**RBBP5, RB binding protein 5, histone lysine methyltransferase complex subunit, Sus scrofa**

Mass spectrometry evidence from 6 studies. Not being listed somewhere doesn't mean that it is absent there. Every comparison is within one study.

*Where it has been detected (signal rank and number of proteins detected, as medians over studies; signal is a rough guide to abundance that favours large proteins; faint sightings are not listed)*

  granulosa cells	#1500 of 4300 (1 study)
  peripheral blood mononuclear cells	#1600 of 2800 (1 study)
  lung	#2700 of 6100 (1 study)
  pancreas	#4000 of 6500 (2 studies, 3600 to 4500)
  pancreatic ductal organoids	#5200 of 8300 (1 study)